## Amino acid Transporter GlycoProtein subunit (atgp-2) in Caenorhabditis elegans [O45298]

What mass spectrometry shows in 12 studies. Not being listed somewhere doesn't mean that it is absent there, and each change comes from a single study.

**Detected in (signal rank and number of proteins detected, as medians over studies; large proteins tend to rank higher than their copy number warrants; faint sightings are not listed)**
- young adult; rank 2100 of 5200 (2 studies, 1700 to 2500)
- whole animal; rank 3000 of 5500 (2 studies, 2800 to 3200)
- whole organism; rank 2700 of 4500 (4 studies, 2100 to 3500)
- whole body; rank 2900 of 5100 (3 studies, 1500 to 3200)

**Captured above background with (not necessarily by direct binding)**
- streptavidin pull-downs of biotinylated proteins from whole L4/young adult Caenorhabditis elegans MP3 strain | SUTU-7::TurboID pull-down in maco-1 mutant vs SEC-61.B TurboID control | 2× (n=3)